## Ncoa2, Nuclear receptor coactivator 2, Rattus norvegicus

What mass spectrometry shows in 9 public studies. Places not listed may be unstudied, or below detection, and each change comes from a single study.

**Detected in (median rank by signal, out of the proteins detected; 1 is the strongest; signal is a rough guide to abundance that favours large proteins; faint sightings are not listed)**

* cultured neuronal cells [rank 900 of 6300 (1 study)]
* Sertoli cells [rank 2600 of 4400 (1 study)]
* primitive heart tube [rank 3800 of 7100 (1 study)]
* neurointermediate lobe of pituitary [rank 3900 of 7400 (2 studies, 3600 to 4300)]
* heart primordium [rank 4000 of 7200 (1 study)]
* INS-1E cells [rank 6000 of 10000 (1 study)]

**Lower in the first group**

* bronchopulmonary dysplasia model with vehicle vs sham — lungs of neonatal rats — quantified only in Sham (n=6)
* Tbx18 transduction vs GFP transduction — neonatal rat ventricular myocytes in culture — 1.5-fold (n=5)

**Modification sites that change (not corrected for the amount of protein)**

* S396 phosphorylation (Q9WUI9): hyperosmotic stress vs untreated — differentiated rat L6 myotubes — 3.8-fold higher (n=3)
* S493 and/or S499 phosphorylation (Q9WUI9): hyperosmotic stress vs untreated — differentiated rat L6 myotubes — 1.9-fold higher (n=3)